**Homo sapiens IQCB1 – IQ calmodulin-binding motif-containing protein 1**

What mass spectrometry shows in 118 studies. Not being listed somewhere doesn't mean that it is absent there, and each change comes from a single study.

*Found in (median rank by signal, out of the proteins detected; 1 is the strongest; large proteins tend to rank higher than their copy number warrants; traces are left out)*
- melanoma — rank 1900 of 7300 (1 study)
- 2-cell embryo — rank 1800 of 6100 (1 study)
- germinal vesicle oocytes — rank 1800 of 6000 (1 study)
- Burkitt lymphoma tumor — rank 1800 of 4900 (1 study)
- COR-L24 cells — rank 2800 of 8500 (1 study)
- SKOV3-IP1 cells — rank 2600 of 6300 (1 study)
- NCI-H660 cells — rank 3500 of 9500 (1 study)
- testis — rank 2900 of 5700 (1 study)
- blastocyst — rank 2900 of 5800 (1 study)
- OCI-Ly1 cells — rank 3600 of 7900 (1 study)
- HEK293A cells — rank 2800 of 4400 (1 study)
- HEK293 cells — rank 3800 of 7700 (15 studies, middle half 2800 to 4700)
- embryoid bodies — rank 4300 of 9500 (1 study)
- HEK293T cells — rank 3900 of 7100 (18 studies, middle half 3100 to 4700)
- NCI-H292 cells — rank 3600 of 6000 (1 study)
- cancer cell lines — rank 4100 of 7300 (1 study)
- NALM-6 cells — rank 4300 of 8100 (1 study)
- OVCAR-8 cells — rank 3900 of 6600 (1 study)
- MM.1S cells — rank 4500 of 8300 (1 study)
- HAP1 cells — rank 4500 of 7900 (4 studies, 2500 to 5200)
- MCF7 cells — rank 4000 of 6400 (3 studies, 1400 to 5100)
- H460 cells — rank 4100 of 6500 (1 study)
- HMy2.C1R cells — rank 4500 of 7700 (1 study)
- KCNR cells — rank 4800 of 8700 (1 study)
- U937 cells — rank 4500 of 7300 (1 study)
- Ramos cells — rank 4400 of 6800 (1 study)
- K562 cells — rank 4800 of 8300 (2 studies, 4700 to 5000)
- QBI-293 cells — rank 4400 of 7000 (1 study)
- RS4;11 cells — rank 4100 of 5800 (1 study)
- SH-SY5Y cells — rank 5200 of 9000 (2 studies)
- LPS141 cells — rank 5000 of 8200 (1 study)
- NCI-H929 cells — rank 5100 of 8500 (1 study)
- induced pluripotent stem cells — rank 4900 of 7900 (7 studies, 2900 to 5700)
- D283 Med cells — rank 5500 of 9600 (1 study)
- Jurkat cells — rank 4500 of 6500 (1 study)
- lymphoma cell lines — rank 5400 of 9100 (1 study)
- HEK293 Flp-In cells — rank 5200 of 8400 (1 study)
- MV4-11 cells — rank 4900 of 7400 (1 study)
- iPSC-derived neuronal cells — rank 5000 of 7600 (1 study)
- T-ALL cells — rank 5000 of 7500 (1 study)
- T-REx-293 cells — rank 5500 of 8900 (1 study)
- embryonic stem cells — rank 5600 of 9300 (2 studies, 5100 to 6200)
- RC-K8 cells — rank 5200 of 7800 (1 study)
- U2OS cells — rank 5300 of 8000 (3 studies, 5000 to 6400)
- Flp-In T-REx 293 cells — rank 5400 of 8300 (1 study)
- HT-1080 cells — rank 5600 of 8900 (1 study)
- MAST109 cells — rank 5600 of 8700 (1 study)
- Flp-In 293 cells — rank 5300 of 7700 (1 study)
- PC-3 cells — rank 5800 of 9000 (1 study)
- Merkel cell carcinoma xenograft tumor (Homo sapiens with Mus musculus) — rank 6500 of 11000 (1 study)
- SEM cells — rank 5700 of 8100 (1 study)
- 1321N1 cells — rank 6500 of 11000 (1 study)
- Mast97 cells — rank 5900 of 8700 (1 study)
- KYSE-270 cells — rank 5800 of 8300 (1 study)
- prefrontal cortex — rank 5900 of 8500 (1 study)
- JJN-3 cells — rank 5900 of 8400 (1 study)
- foreskin fibroblasts — rank 6100 of 9000 (1 study)
- MDA-MB-468 cells — rank 7100 of 11000 (1 study)
- SK-MEL-28 cells — rank 7100 of 11000 (1 study)
- prostate cancer cells — rank 6800 of 9600 (1 study)

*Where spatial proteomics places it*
- cytosol — NCI-H1568 cells, NCI-H1975 cells, NCI-H727 cells
- nucleus (UniProt gives cytoplasm and cytoskeleton) — U2OS cells
- actin cytoskeleton, cytosol — HEK293 cells

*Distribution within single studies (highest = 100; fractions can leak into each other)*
- BT-20 cells 100, CAL-51 cells 74, HCC38 cells 72, SUM149PT cells 70, down to T47D cells 46
- MN-60 cells 100, NALL-1 cells 87, 380 cells 70, COG-LL-394h cells 70, down to CCRF-HSB-2 cells 20
- COR-L24 cells 100, KYSE-270 cells 9
- fractions of neural stem cells: cytosol 100, whole 54, nucleus 31

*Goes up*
- BRAF-inhibitor-resistant human A375R melanoma cells selected with PLX4032 vs human A375 melanoma cells | BRAF-inhibitor-resistant A375R vs parental A375, both DMSO-treated | 1.6x (n=4)
- human A549 cells | influenza A virus infection (18 h) vs mock | 1.6x (n=3)
- cultured human cells | FBL knockdown vs scrambled control, 48 h | 1.6x (n=3)
- cultured human cells | FBL knockdown vs scrambled control, 96 h | 1.5x (n=3)
- human HEK293 cells grown on galactose medium | HA-tagged Orf9b expression vs mock, in TOM70 knockdown cells | quantified only in KD Orf9b (n=4)
- human HEK293 cells | COX6B1 knockout vs wild type | 1.5x (n=3)
- human HEK293 wild-type cells | hypoxia (1% O2, 1 week) vs normoxia (21% O2) | 1.5x (n=3)
- human HEK293T cells | DMAC1 knockout vs wild type | 1.6x (n=3)
- human HEK293T cells | TIMMDC1 knockout vs wild type | 1.6x (n=3)
- proliferative early-passage human IMR90 lung fibroblasts | DMAG-17 (3 days) vs untreated | 1.7x (n=3)
- human induced pluripotent stem cells 201B7 vs human dermal fibroblasts HDF1388 in culture | iPSC 201B7 vs parental dermal fibroblasts | 5.5x (n=3)
- human KM-12 colorectal cancer cells | 100 nM CG-428 (2 h) vs DMSO | 2.2x (n=3)
- early-stage non-small cell lung cancer tumours | squamous cell carcinoma vs adenocarcinoma | 1.3x (n=32)
- early-stage non-small cell lung cancer tumours | large cell neuroendocrine carcinoma vs adenocarcinoma | 1.5x (n=10)
- human ReNcell neural stem cells differentiated into neurons | day 8 vs day 0 of neuronal induction, 2D culture | 1.8x (n=2)
- human ReNcell neural stem cells differentiated into neurons | day 18 vs day 0 of neuronal induction, 2D culture | 1.3x (n=2)
- human ReNcell neural stem cells differentiated into neurons | day 8 vs day 0 of neuronal induction, 3D culture | 1.6x (n=2)
- human ReNcell neural stem cells differentiated into neurons | day 18 vs day 0 of neuronal induction, 3D culture | 1.6x (n=2)
- human U251 glioblastoma cells under continuous temozolomide treatment | temozolomide for 6 days vs untreated | 4.2x (n=5)
- human U2OS cells | EL133 vs DMSO | 2.2x (n=4)

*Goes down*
- human A375 melanoma cells | CR-1-31-B (10 nM, 36 h) vs DMSO | quantified only in A375 DMSO (n=4)
- 10-week cortical organoids differentiated from human induced pluripotent stem cells vs human induced pluripotent stem cells (UCLiOO017-A-1 line) | cortical organoids (IDMA medium) vs undifferentiated iPSCs | 2.3x (n=3)
- 10-week cortical organoids differentiated from human induced pluripotent stem cells vs human induced pluripotent stem cells (UCLiOO017-A-1 line) | cortical organoids (BrainPhys medium) vs undifferentiated iPSCs | 3.9x (n=3)
- embryoid bodies differentiated from human HS980 embryonic stem cells vs human HS980 embryonic stem cells | embryoid body differentiation vs undifferentiated stem cells | 1.5x (n=3)
- human GSC456 glioblastoma stem cells | YRDC knockdown vs control knockdown, both in high threonine medium | 1.3x (n=4)
- human HEK293T cells | chronic heat stress 39 °C for 4 days vs 37 °C, wild type | 2.2x (n=3)
- human HEK293T cells | chronic heat stress 39 °C for 4 days vs 37 °C, Hsp90α knockout | 2x (n=3)
- proliferative early-passage human IMR90 lung fibroblasts | Inflachromene (5 days) vs untreated | 1.7x (n=3)
- human hiPSC-derived Ngn2-induced neurons vs human hiPSCs | Ngn2-induced neurons (18 days) vs hiPSCs | 2.1x (n=2)
- H9 human embryonic stem cells differentiating into induced neurons by NGN2 induction | day 1 vs day 0 of neuronal differentiation | 1.6x (n=2)
- H9 human embryonic stem cells differentiating into induced neurons by NGN2 induction | day 2 vs day 0 of neuronal differentiation | 1.6x (n=2)
- H9 human embryonic stem cells differentiating into induced neurons by NGN2 induction | day 12 vs day 0 of neuronal differentiation | 1.3x (n=2)
- laser-microdissected inner epidermis (excluding stratum corneum) of human skin biopsies | lesional vs non-lesional skin of psoriasis patients | 3.3x (n=8)
- laser-microdissected inner epidermis (excluding stratum corneum) of human skin biopsies | lesional psoriasis skin vs healthy control skin | 3.8x (n=8)
- human iPSC-derived endothelial cells vs human induced pluripotent stem cells | iPSC-derived endothelial cells (day 21) vs undifferentiated iPSCs | 3.7x (n=3)
- human induced pluripotent stem cells differentiated into keratinocytes in culture | day 17 of differentiation vs day 0 | 2.2x (n=5)
- human KOLF2.1J iPSCs differentiated into neurons in culture | day 3 of neuronal differentiation vs undifferentiated iPSCs | 1.5x (n=5)
- human KOLF2.1J iPSCs differentiated into neurons in culture | day 14 of neuronal differentiation vs undifferentiated iPSCs | 1.9x (n=5)
- human KOLF2.1J iPSCs differentiated into neurons in culture | day 21 of neuronal differentiation vs undifferentiated iPSCs | 2.8x (n=5)
- human Ff-I01 iPSCs differentiated into hepatocyte-like cells in 2D culture | day 4 of differentiation vs day 0 iPSCs | 2.1x (n=2)
- human Ff-I01 iPSCs differentiated into hepatocyte-like cells in 2D culture | day 7 of differentiation vs day 0 iPSCs | 2.3x (n=3)
- human Ff-I01 iPSCs differentiated into hepatocyte-like cells in 2D culture | day 9 of differentiation vs day 0 iPSCs | 2.4x (n=3)
- human Ff-I01 iPSCs differentiated into hepatocyte-like cells in 2D culture | day 11 of differentiation vs day 0 iPSCs | 2.8x (n=3); this study has 3 more such comparisons
- human MDA-MB-231 breast cancer cells | palbociclib (7 days) vs DMSO, in serum-containing medium | 1.4x (n=2)
- human PaTu-8988T pancreatic cancer cells | 5 uM brequinar (24 h) vs DMSO | 1.9x (n=3)

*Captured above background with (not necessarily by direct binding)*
- anti-FLAG pull-downs from human 293GP cells | FLAG-RSK3 pull-down vs empty FLAG vector pull-down | quantified only in FLAG-RSK3 (n=3)
- anti-HA pull-downs from human HEK293 cells | P44L HA-N-MYC pull-down vs control pull-down | quantified only in P44L N-MYC (n=2)
- anti-FLAG pull-downs from human Flp-In T-REx HEK293 cells inducibly expressing V5-FLAG-tagged GCase or empty vector | wild-type GCase pull-down vs empty vector control | 4.1x (n=2)
- anti-FLAG pull-downs from human Flp-In T-REx HEK293 cells inducibly expressing V5-FLAG-tagged GCase or empty vector | L444P GCase pull-down vs empty vector control | 5.6x (n=2)
- streptavidin pull-downs of biotinylated proteins from human HEK293 Flp-In cells expressing TurboID-RNF10 vs streptavidin pull-downs of biotinylated proteins from human HEK293 Flp-In cells expressing TurboID-eGFP | TurboID-RNF10 (24 h) pull-down vs TurboID-eGFP (6 h induction) pull-down | 3.2x (n=3)
- streptavidin pull-downs from human HEK293T (Flp-In T-REx 293) cells with tetracycline-induced expression of the biotin ligase BirA*, grown with biotin | PSMA4-BirA* pull-down vs BirA* alone | 4x (n=4)

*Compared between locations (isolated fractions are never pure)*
- laser-microdissected epithelial cells from human fallopian tube lesions and high-grade serous carcinoma | FOXJ1-positive vs FOXJ1-negative epithelium | 1.6x higher (n=25)
- human HEK293T cells expressing cleavable epitope-tagged REEP5 | microsomes vs cell lysate | 1.5x higher (n=3)
- Homo sapiens | hiPS cells vs HEK293 cells, both carrying inducible KRAB-dCas9 | 2.7x lower (n=3)
- human neural stem cells | nucleus vs whole cell input | 1.7x lower (n=4)
- human neural stem cells | nucleus vs cytosol | 2.8x lower (n=4)

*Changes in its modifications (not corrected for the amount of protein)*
- K548 acetylation (Q15051): human JJN3 multiple myeloma cells | KANSL2 knockout vs wild type | 1.4x lower (n=4)
- S20 phosphorylation (Q15051): human SU-DHL-4 cells | additional 10% serum (10 min) vs untreated | 4.9x lower (n=4)
- S369 phosphorylation (Q15051): human BT-474 cells | 10% serum (10 min) vs untreated | 3.2x lower (n=4)
- S369 phosphorylation (Q15051): human DLD-1 cells | 10% serum (10 min) vs untreated | 3.3x lower (n=4)
- Y493 phosphotyrosine (Q15051): human TMD8 lymphoma cells expressing BTK | pirtobrutinib vs DMSO in wild-type BTK cells | 2.1x lower (n=2)